**Plasmodium falciparum 3D7-infected red blood cells treated with MMV019721 versus untreated**

Cultured Plasmodium falciparum 3D7 parasites in human red blood cells were magnetically enriched and exposed to MMV019721 at ten times its IC50 for 2.5 hours. The controls received no compound. Parasites selected with this compound acquire resistance mutations in enzymes that make acetyl-CoA, so it is a putative acetyl-CoA synthetase inhibitor. Metabolites were extracted with methanol and measured by targeted LC-MS.

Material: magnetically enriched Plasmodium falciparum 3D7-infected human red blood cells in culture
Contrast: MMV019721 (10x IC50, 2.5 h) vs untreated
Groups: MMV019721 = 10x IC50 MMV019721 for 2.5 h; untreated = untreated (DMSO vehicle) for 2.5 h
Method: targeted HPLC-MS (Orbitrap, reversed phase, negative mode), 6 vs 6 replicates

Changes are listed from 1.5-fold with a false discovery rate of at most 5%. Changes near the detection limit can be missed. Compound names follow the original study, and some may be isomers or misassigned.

Of 92 compounds compared, 9 were higher and 12 lower in “MMV019721” than in “untreated”.

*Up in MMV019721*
metabolite	factor	consistent replicates
CMP	2.3x	6/6
CDP	2x	6/6
N-Acetylalanine	1.9x	6/6
UMP	1.7x	6/6
UDP	1.7x	6/6
dTDP	1.7x	6/6
CTP	1.7x	6/6
dCMP	1.6x	6/6
dTMP	1.6x	6/6

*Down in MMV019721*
name	factor	consistent replicates
Orotidine 5'-monophosphate	4.9x	6/6
Acetyl-CoA	4.1x	6/6
Acetyllysine	2.4x	6/6
N-Carbamoylaspartic acid	2.4x	6/6
N-Acetylornithine	2.1x	6/6
Dihydroorotic acid	1.9x	6/6
Pro-Glu	1.8x	6/6
Orotic acid	1.8x	6/6
Pro-Asp	1.7x	6/6
Pro-Glu-Glu-Lys	1.7x	6/6
N-Acetylglutamic acid	1.6x	6/6
Lactic acid	1.5x	5/6

Acetyl-CoA falls, along with several acetylated metabolites: acetyllysine, N-acetylornithine and N-acetylglutamate. This fits a reduced acetyl-CoA supply. Early intermediates of pyrimidine synthesis (carbamoylaspartate, dihydroorotate, orotate and orotidine monophosphate) are lower, while pyrimidine nucleotides such as CMP, UMP and CTP are higher; host red-cell metabolites are also present in the extracts.